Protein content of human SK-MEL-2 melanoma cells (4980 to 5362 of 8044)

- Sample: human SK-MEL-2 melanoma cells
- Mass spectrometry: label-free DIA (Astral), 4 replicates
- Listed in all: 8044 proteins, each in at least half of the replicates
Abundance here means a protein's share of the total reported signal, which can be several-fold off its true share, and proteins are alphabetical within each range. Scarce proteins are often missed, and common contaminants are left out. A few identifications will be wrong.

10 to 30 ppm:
- ABCC1 – Multidrug resistance-associated protein 1
- ACBD6 – Acyl-CoA-binding domain-containing protein 6
- ACTR5 – Actin-related protein 5
- AFTPH – Aftiphilin
- AHDC1 – Transcription factor Gibbin
- ALG13 – UDP-N-acetylglucosamine transferase subunit ALG13
- ANK2 – Ankyrin-2
- ANKRD54 – Ankyrin repeat domain-containing protein 54
- ANO10 – Anoctamin-10
- APOBEC3G – DNA dC->dU-editing enzyme APOBEC-3G
- ARAP3 – Arf-GAP with Rho-GAP domain, ANK repeat and PH domain-containing protein 3
- ARB2A – Cotranscriptional regulator ARB2A
- ARHGAP39 – Rho GTPase-activating protein 39
- ARID4A – AT-rich interactive domain-containing protein 4A
- ARL15 – ADP-ribosylation factor-like protein 15
- ASAP2 – Arf-GAP with SH3 domain, ANK repeat and PH domain-containing protein 2
- ATF7IP – Activating transcription factor 7-interacting protein 1
- ATG2B – Autophagy-related protein 2 homolog B
- ATG9A – Autophagy-related protein 9A
- ATP6V0A4 – V-type proton ATPase 116 kDa subunit a 4
- ATPAF2 – ATP synthase mitochondrial F1 complex assembly factor 2
- B3GALT6 – Beta-1,3-galactosyltransferase 6
- BCL2L1 – Bcl-2-like protein 1
- BLOC1S4 – Biogenesis of lysosome-related organelles complex 1 subunit 4
- BNIP2 – BCL2/adenovirus E1B 19 kDa protein-interacting protein 2
- BOLA1 – BolA-like protein 1
- BRAP – BRCA1-associated protein
- BRPF1 – Peregrin
- BTBD10 – BTB/POZ domain-containing protein 10
- BTG3 – Protein BTG3
- C2CD2L – Phospholipid transfer protein C2CD2L
- C3orf70 – UPF0524 protein C3orf70
- C5orf22 – UPF0489 protein C5orf22
- C9orf85 – Uncharacterized protein C9orf85
- CACHD1 – VWFA and cache domain-containing protein 1
- CADM4 – Cell adhesion molecule 4
- CD46 – Membrane cofactor protein
- CD74 – HLA class II histocompatibility antigen gamma chain
- CDC42EP4 – Cdc42 effector protein 4
- CENPH – Centromere protein H
- CEP44 – Centrosomal protein of 44 kDa
- CGN – Cingulin
- CHKA – Choline kinase alpha
- CLNS1A – Methylosome subunit pICln
- CLSPN – Claspin
- CMC2 – COX assembly mitochondrial protein 2 homolog
- CNOT7 – CCR4-NOT transcription complex subunit 7
- COG1 – Conserved oligomeric Golgi complex subunit 1
- COMMD5 – COMM domain-containing protein 5
- COQ3 – Ubiquinone biosynthesis O-methyltransferase, mitochondrial
- CPQ – Carboxypeptidase Q
- CRIM1 – Cysteine-rich motor neuron 1 protein
- CRYBG3 – Very large A-kinase anchor protein
- CYTH1 – Cytohesin-1
- DAPK3 – Death-associated protein kinase 3
- DCAF6 – DDB1- and CUL4-associated factor 6
- DHRS13 – Dehydrogenase/reductase SDR family member 13
- DHX34 – Probable ATP-dependent RNA helicase DHX34
- DMAC2L – ATP synthase subunit s, mitochondrial
- DMXL1 – DmX-like protein 1
- DNAJC16 – DnaJ homolog subfamily C member 16
- DPP7 – Dipeptidyl peptidase 2
- EAF1 – ELL-associated factor 1
- EFNA1 – Ephrin-A1
- EHBP1L1 – EH domain-binding protein 1-like protein 1
- EHMT1 – Histone-lysine N-methyltransferase EHMT1
- EIF4EBP1 – Eukaryotic translation initiation factor 4E-binding protein 1
- ELP6 – Elongator complex protein 6
- EMB – Embigin
- ENDOG – Endonuclease G, mitochondrial
- EP400 – E1A-binding protein p400
- ERAP1 – Endoplasmic reticulum aminopeptidase 1
- ERCC1 – DNA excision repair protein ERCC-1
- ESRRA – Steroid hormone receptor ERR1
- EXD2 – Exonuclease 3'-5' domain-containing protein 2
- EZH2 – Histone-lysine N-methyltransferase EZH2
- FAM20B – Glycosaminoglycan xylosylkinase
- FARP1 – FERM, ARHGEF and pleckstrin domain-containing protein 1
- FASTKD1 – FAST kinase domain-containing protein 1, mitochondrial
- FBXL12 – F-box/LRR-repeat protein 12
- FBXO30 – F-box only protein 30
- FBXO45 – F-box/SPRY domain-containing protein 1
- FEM1B – Protein fem-1 homolog B
- FHL3 – Four and a half LIM domains protein 3
- FIRRM – FIGNL1-interacting regulator of recombination and mitosis
- FLYWCH2 – FLYWCH family member 2
- FNBP4 – Formin-binding protein 4
- FNDC3A – Fibronectin type-III domain-containing protein 3A
- FOCAD – Focadhesin
- FOSL1 – Fos-related antigen 1
- FOXJ3 – Forkhead box protein J3
- FRA10AC1 – Protein FRA10AC1
- FRMD4A – FERM domain-containing protein 4A
- FYTTD1 – UAP56-interacting factor
- GAN – Gigaxonin
- GAPDHS – Glyceraldehyde-3-phosphate dehydrogenase, testis-specific
- GEMIN8 – Gem-associated protein 8
- GET1 – Guided entry of tail-anchored proteins factor 1
- GJB1 – Gap junction beta-1 protein
- GLMP – Glycosylated lysosomal membrane protein
- GPAT4 – Glycerol-3-phosphate acyltransferase 4
- GRK6 – G protein-coupled receptor kinase 6
- GXYLT1 – Glucoside xylosyltransferase 1
- HAUS5 – HAUS augmin-like complex subunit 5
- HDAC6 – Protein deacetylase HDAC6
- HEMK2 – Methyltransferase HEMK2
- HJURP – Holliday junction recognition protein
- HPS6 – BLOC-2 complex member HPS6
- IFIT2 – Interferon-induced protein with tetratricopeptide repeats 2
- IFRD2 – Interferon-related developmental regulator 2
- IFT22 – Intraflagellar transport protein 22 homolog
- IFT74 – Intraflagellar transport protein 74 homolog
- IKBKB – Inhibitor of nuclear factor kappa-B kinase subunit beta
- IL1RAP – Interleukin-1 receptor accessory protein
- INO80E – INO80 complex subunit E
- INTS10 – Integrator complex subunit 10
- INTS14 – Integrator complex subunit 14
- INTS4 – Integrator complex subunit 4
- IP6K1 – Inositol hexakisphosphate kinase 1
- IRAK1 – Interleukin-1 receptor-associated kinase 1
- ISCA1 – Iron-sulfur cluster assembly 1 homolog, mitochondrial
- JPH1 – Junctophilin-1
- KBTBD2 – Kelch repeat and BTB domain-containing protein 2
- KBTBD4 – Kelch repeat and BTB domain-containing protein 4
- KCTD10 – BTB/POZ domain-containing adapter for CUL3-mediated RhoA degradation protein 3
- KIF14 – Kinesin-like protein KIF14
- KIF15 – Kinesin-like protein KIF15
- KIF3B – Kinesin-like protein KIF3B
- KIRREL1 – Kin of IRRE-like protein 1
- KLC4 – Kinesin light chain 4
- KNL1 – Outer kinetochore KNL1 complex subunit KNL1
- LIMD1 – LIM domain-containing protein 1
- LTO1 – Protein LTO1 homolog
- LYRM2 – LYR motif-containing protein 2
- MADD – MAP kinase-activating death domain protein
- MED20 – Mediator of RNA polymerase II transcription subunit 20
- MED24 – Mediator of RNA polymerase II transcription subunit 24
- MED27 – Mediator of RNA polymerase II transcription subunit 27
- MGAT2 – Alpha-1,6-mannosyl-glycoprotein 2-beta-N-acetylglucosaminyltransferase
- MICAL1 – [F-actin]-monooxygenase MICAL1
- MICALL2 – MICAL-like protein 2
- MON1B – Vacuolar fusion protein MON1 homolog B
- MORF4L1 – Mortality factor 4-like protein 1
- MPHOSPH8 – M-phase phosphoprotein 8
- MPZL1 – Myelin protein zero-like protein 1
- MREG – Melanoregulin
- MRPL42 – Large ribosomal subunit protein mL42
- MRPL43 – Large ribosomal subunit protein mL43
- MRPS10 – Small ribosomal subunit protein uS10m
- MTERF4 – Transcription termination factor 4, mitochondrial
- MTMR2 – Phosphatidylinositol-3,5-bisphosphate 3-phosphatase MTMR2
- MTRES1 – Mitochondrial transcription rescue factor 1
- MUL1 – Mitochondrial ubiquitin ligase activator of NFKB 1
- NBEAL2 – Neurobeachin-like protein 2
- NBN – Nibrin
- NCBP2 – Nuclear cap-binding protein subunit 2
- NEDD1 – Protein NEDD1
- NF1 – Neurofibromin
- NFKBIB – NF-kappa-B inhibitor beta
- NKAP – NF-kappa-B-activating protein
- NKIRAS1 – NF-kappa-B inhibitor-interacting Ras-like protein 1
- NOL12 – Nucleolar protein 12
- NRBF2 – Nuclear receptor-binding factor 2
- NSUN6 – tRNA (cytosine(72)-C(5))-methyltransferase NSUN6
- NSUN7 – Putative methyltransferase NSUN7
- OSBPL3 – Oxysterol-binding protein-related protein 3
- PACC1 – Proton-activated chloride channel
- PANK4 – 4'-phosphopantetheine phosphatase
- PAPSS2 – Bifunctional 3'-phosphoadenosine 5'-phosphosulfate synthase 2
- PAXIP1 – PAX-interacting protein 1
- PCGF2 – Polycomb group RING finger protein 2
- PDCD7 – Programmed cell death protein 7
- PDPK1/PDPK2P – 3-phosphoinositide-dependent protein kinase 1
- PDRG1 – p53 and DNA damage-regulated protein 1
- PHACTR4 – Phosphatase and actin regulator 4
- PHKG2 – Phosphorylase b kinase gamma catalytic chain, liver/testis isoform
- PHRF1 – PHD and RING finger domain-containing protein 1
- PIBF1 – Progesterone-induced-blocking factor 1
- PIGB – GPI alpha-1,2-mannosyltransferase 3
- PIGU – GPI-anchor transamidase component PIGU
- PIMREG – Protein PIMREG
- PIP4P1 – Type 1 phosphatidylinositol 4,5-bisphosphate 4-phosphatase
- PKN1 – Serine/threonine-protein kinase N1
- PLCG2 – 1-phosphatidylinositol 4,5-bisphosphate phosphodiesterase gamma-2
- PLEKHA4 – Pleckstrin homology domain-containing family A member 4
- PLEKHG4 – Puratrophin-1
- PM20D2 – Xaa-Arg dipeptidase
- POU3F2 – POU domain, class 3, transcription factor 2
- PPP4R3B – Serine/threonine-protein phosphatase 4 regulatory subunit 3B
- PRKAB1 – 5'-AMP-activated protein kinase subunit beta-1
- PROSER2 – Proline and serine-rich protein 2
- PSMG4 – Proteasome assembly chaperone 4
- PTPN13 – Tyrosine-protein phosphatase non-receptor type 13
- RAB17 – Ras-related protein Rab-17
- RAB2B – Ras-related protein Rab-2B
- RAB5IF – GEL complex subunit OPTI
- RAD1 – Cell cycle checkpoint protein RAD1
- RAPGEF6 – Rap guanine nucleotide exchange factor 6
- RBSN – Rabenosyn-5
- RICTOR – Rapamycin-insensitive companion of mTOR
- RMND1 – Required for meiotic nuclear division protein 1 homolog
- RND3 – Rho-related GTP-binding protein RhoE
- RPP25 – Ribonuclease P protein subunit p25
- RRAS2 – Ras-related protein R-Ras2
- RUNX1 – Runt-related transcription factor 1
- SAMD4B – Protein Smaug homolog 2
- SCRN2 – Secernin-2
- SEC24D – Protein transport protein Sec24D
- SELENOS – Selenoprotein S
- SFXN2 – Sideroflexin-2
- SGCD – Delta-sarcoglycan
- SH3BP5L – SH3 domain-binding protein 5-like
- SHPK – Sedoheptulokinase
- SLC17A5 – Sialin
- SLC19A1 – Reduced folate transporter
- SLC23A2 – Solute carrier family 23 member 2
- SLC25A40 – Mitochondrial glutathione transporter SLC25A40
- SLC25A44 – Solute carrier family 25 member 44
- SLC39A1 – Zinc transporter ZIP1
- SMARCAL1 – SWI/SNF-related matrix-associated actin-dependent regulator of chromatin subfamily A-like protein 1
- SMG5 – Nonsense-mediated mRNA decay factor SMG5
- SMG9 – Nonsense-mediated mRNA decay factor SMG9
- SPEN – Msx2-interacting protein
- ST7 – Suppressor of tumorigenicity 7 protein
- STX17 – Syntaxin-17
- STX8 – Syntaxin-8
- SYNE1 – Nesprin-1
- SYTL2 – Synaptotagmin-like protein 2
- TAF1 – Transcription initiation factor TFIID subunit 1
- TAF4 – Transcription initiation factor TFIID subunit 4
- TAF6 – Transcription initiation factor TFIID subunit 6
- TAF9 – Transcription initiation factor TFIID subunit 9
- TAMM41 – Phosphatidate cytidylyltransferase, mitochondrial
- TASOR – Protein TASOR
- TCEANC2 – Transcription elongation factor A N-terminal and central domain-containing protein 2
- TEFM – Transcription elongation factor, mitochondrial
- TGFBRAP1 – Transforming growth factor-beta receptor-associated protein 1
- THAP11 – THAP domain-containing protein 11
- TLE1 – Transducin-like enhancer protein 1
- TLK2 – Serine/threonine-protein kinase tousled-like 2
- TMEM131 – Transmembrane protein 131
- TMEM168 – Transmembrane protein 168
- TMEM65 – Transmembrane protein 65
- TMLHE – Trimethyllysine dioxygenase, mitochondrial
- TMUB2 – Transmembrane and ubiquitin-like domain-containing protein 2
- TNIP1 – TNFAIP3-interacting protein 1
- TPRN – Taperin
- TRADD – Tumor necrosis factor receptor type 1-associated DEATH domain protein
- TRAPPC2/TRAPPC2B – Trafficking protein particle complex subunit 2
- TRIM11 – E3 ubiquitin-protein ligase TRIM11
- TRIM44 – Tripartite motif-containing protein 44
- TRMT11 – tRNA (guanine(10)-N(2))-methyltransferase TRMT11
- TRMT61B – tRNA (adenine(58)-N(1))-methyltransferase, mitochondrial
- TSC2 – Tuberin
- TSR3 – 18S rRNA aminocarboxypropyltransferase
- TST – Thiosulfate sulfurtransferase
- TTC13 – Tetratricopeptide repeat protein 13
- TTC17 – Tetratricopeptide repeat protein 17
- TTC38 – Tetratricopeptide repeat protein 38
- TUT1 – Speckle targeted PIP5K1A-regulated poly(A) polymerase
- TUT7 – Terminal uridylyltransferase 7
- UBE2E2 – Ubiquitin-conjugating enzyme E2 E2
- USF2 – Upstream stimulatory factor 2
- USP1 – Ubiquitin carboxyl-terminal hydrolase 1
- USP32 – Ubiquitin carboxyl-terminal hydrolase 32
- VEZF1 – Vascular endothelial zinc finger 1
- VMA21 – Vacuolar ATPase assembly integral membrane protein VMA21
- VTI1A – Vesicle transport through interaction with t-SNAREs homolog 1A
- WDR45 – WD repeat domain phosphoinositide-interacting protein 4
- WIPI2 – WD repeat domain phosphoinositide-interacting protein 2
- WSB1 – WD repeat and SOCS box-containing protein 1
- WWTR1 – WW domain-containing transcription regulator protein 1
- YIPF2 – Protein YIPF2
- ZEB2 – Zinc finger E-box-binding homeobox 2
- ZFAND5 – AN1-type zinc finger protein 5
- ZFP36L1 – mRNA decay activator protein ZFP36L1
- ZFYVE1 – Zinc finger FYVE domain-containing protein 1
- ZNF217 – Zinc finger protein 217
- ZNF428 – Zinc finger protein 428
- ZNF697 – Zinc finger protein 697
- ZNF830 – Zinc finger protein 830
- ZZEF1 – Zinc finger ZZ-type and EF-hand domain-containing protein 1

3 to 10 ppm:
- ABCC4 – ATP-binding cassette sub-family C member 4
- ACOX3 – Peroxisomal acyl-coenzyme A oxidase 3
- ACTMAP – Actin maturation protease
- ALKBH2 – DNA oxidative demethylase ALKBH2
- AP4E1 – AP-4 complex subunit epsilon-1
- ARAP1 – Arf-GAP with Rho-GAP domain, ANK repeat and PH domain-containing protein 1
- ARMCX1 – Armadillo repeat-containing X-linked protein 1
- ARRB2 – Beta-arrestin-2
- ATF7 – Cyclic AMP-dependent transcription factor ATF-7
- BAD – Bcl2-associated agonist of cell death
- BAG1 – BAG family molecular chaperone regulator 1
- BIN3 – Bridging integrator 3
- BIRC2 – Baculoviral IAP repeat-containing protein 2
- C1GALT1 – Glycoprotein-N-acetylgalactosamine 3-beta-galactosyltransferase 1
- CCPG1 – Cell cycle progression protein 1
- CETN3 – Centrin-3
- CIZ1 – Cip1-interacting zinc finger protein
- CMTM4 – CKLF-like MARVEL transmembrane domain-containing protein 4
- COL9A3 – Collagen alpha-3(IX) chain
- COQ4 – Ubiquinone biosynthesis protein COQ4 homolog, mitochondrial
- COX19 – Cytochrome c oxidase assembly protein COX19
- CYB5R4 – Cytochrome b5 reductase 4
- DGAT1 – Diacylglycerol O-acyltransferase 1
- EBAG9 – Receptor-binding cancer antigen expressed on SiSo cells
- EHHADH – Peroxisomal bifunctional enzyme
- ERF – ETS domain-containing transcription factor ERF
- EXT2 – Exostosin-2
- FCRLA – Fc receptor-like A
- FCSK – L-fucose kinase
- FILIP1 – Filamin-A-interacting protein 1
- GARIN5B – Golgi-associated RAB2 interactor protein 5B
- GATC – Glutamyl-tRNA(Gln) amidotransferase subunit C, mitochondrial
- GLRX2 – Glutaredoxin-2, mitochondrial
- GLTP – Glycolipid transfer protein
- GSTCD – Glutathione S-transferase C-terminal domain-containing protein
- GTPBP8 – GTP-binding protein 8
- GYG2 – Glycogenin-2
- HECTD3 – E3 ubiquitin-protein ligase HECTD3
- HLA-B – HLA class I histocompatibility antigen, B alpha chain
- HOMEZ – Homeobox and leucine zipper protein Homez
- HUS1 – Checkpoint protein HUS1
- IMPACT – Protein IMPACT
- INPP1 – Inositol polyphosphate 1-phosphatase
- ITGA1 – Integrin alpha-1
- KATNA1 – Katanin p60 ATPase-containing subunit A1
- KCTD3 – BTB/POZ domain-containing protein KCTD3
- KHK – Ketohexokinase
- KHNYN – Protein KHNYN
- L3MBTL2 – Lethal(3)malignant brain tumor-like protein 2
- LRP1 – Prolow-density lipoprotein receptor-related protein 1
- MAFG – Transcription factor MafG
- MALSU1 – Mitochondrial assembly of ribosomal large subunit protein 1
- MAP1A – Microtubule-associated protein 1A
- MBNL1 – Muscleblind-like protein 1
- MFSD10 – Major facilitator superfamily domain-containing protein 10
- MGAT4B – Alpha-1,3-mannosyl-glycoprotein 4-beta-N-acetylglucosaminyltransferase B
- MIB1 – E3 ubiquitin-protein ligase MIB1
- MTO1 – 5-taurinomethyluridine-[tRNA] synthase subunit MTO1, mitochondrial
- NAA20 – N-alpha-acetyltransferase 20
- NFIC – Nuclear factor 1 C-type
- NIPAL3 – NIPA-like protein 3
- OGFOD3 – 2-oxoglutarate and iron-dependent oxygenase domain-containing protein 3
- OSBPL5 – Oxysterol-binding protein-related protein 5
- PCBP4 – Poly(rC)-binding protein 4
- PCGF6 – Polycomb group RING finger protein 6
- PEX1 – Peroxisomal ATPase PEX1
- PHF19 – PHD finger protein 19
- PHLDA2 – Pleckstrin homology-like domain family A member 2
- PHYH – Phytanoyl-CoA dioxygenase, peroxisomal
- PIGQ – Phosphatidylinositol N-acetylglucosaminyltransferase subunit Q
- PKMYT1 – Membrane-associated tyrosine- and threonine-specific cdc2-inhibitory kinase
- POLR2M – DNA-directed RNA polymerase II subunit GRINL1A
- PPP1R12C – Protein phosphatase 1 regulatory subunit 12C
- PSMC3IP – Homologous-pairing protein 2 homolog
- PTPN3 – Tyrosine-protein phosphatase non-receptor type 3
- PTPN9 – Tyrosine-protein phosphatase non-receptor type 9
- R3HDM4 – R3H domain-containing protein 4
- RAD51AP1 – RAD51-associated protein 1
- RIPK2 – Receptor-interacting serine/threonine-protein kinase 2
- RNASET2 – Ribonuclease T2
- RNF13 – E3 ubiquitin-protein ligase RNF13
- RNF138 – E3 ubiquitin-protein ligase RNF138
- RPS6KB1 – Ribosomal protein S6 kinase beta-1
- RRAGA – Ras-related GTP-binding protein A
- SDK2 – Protein sidekick-2
- SIRT2 – NAD-dependent protein deacetylase sirtuin-2
- SLC25A33 – Solute carrier family 25 member 33
- SLC38A10 – Solute carrier family 38 member 10
- SP110 – Sp110 nuclear body protein
- SRGAP1 – SLIT-ROBO Rho GTPase-activating protein 1
- STARD13 – StAR-related lipid transfer protein 13
- TBC1D16 – TBC1 domain family member 16
- TSC22D1 – TSC22 domain family protein 1
- TULP3 – Tubby-related protein 3
- ULK3 – Serine/threonine-protein kinase ULK3
- URGCP – Up-regulator of cell proliferation
- WDR59 – GATOR2 complex protein WDR59
- WDR83 – WD repeat domain-containing protein 83
- ZNF316 – Zinc finger protein 316
- ZNHIT3 – Zinc finger HIT domain-containing protein 3
- ZSWIM8 – Zinc finger SWIM domain-containing protein 8